## PF3D7_1344300 Zinc finger protein, putative in Plasmodium falciparum

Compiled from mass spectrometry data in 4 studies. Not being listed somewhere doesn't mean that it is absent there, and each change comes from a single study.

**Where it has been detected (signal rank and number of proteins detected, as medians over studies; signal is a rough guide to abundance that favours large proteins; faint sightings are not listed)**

- gametocytes [rank 1400 of 4300 (1 study)]
- cultured cells (Plasmodium falciparum with Homo sapiens) [rank 1100 of 2500 (1 study)]
- asexual blood stage (Plasmodium falciparum with Homo sapiens) [rank 2500 of 5900 (1 study)]
- cultured cells [rank 2200 of 3800 (2 studies, 2000 to 2400)]